60S ribosomal protein L36 (LOC100361060) in Rattus norvegicus [D3ZZ95]

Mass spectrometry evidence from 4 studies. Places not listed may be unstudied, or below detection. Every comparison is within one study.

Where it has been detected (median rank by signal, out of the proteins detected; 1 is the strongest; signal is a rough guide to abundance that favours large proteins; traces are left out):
• R28 cells | no. 930 of 4200 (1 study)
• cardiomyocytes | no. 2700 of 5500 (1 study)
• neurointermediate lobe of pituitary | no. 3400 of 7000 (1 study)

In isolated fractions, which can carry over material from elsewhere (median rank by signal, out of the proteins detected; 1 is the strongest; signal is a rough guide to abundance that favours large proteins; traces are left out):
• L6 myoblasts, membranes | no. 660 of 6200 (1 study)

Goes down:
• 3 days of differentiation vs undifferentiated myoblasts — membrane-enriched fraction of rat L6 myoblast cell line differentiated into myotubes — 1.5x (n=3)
• 7-day myotubes vs undifferentiated myoblasts — membrane-enriched fraction of rat L6 myoblast cell line differentiated into myotubes — 1.5x (n=3)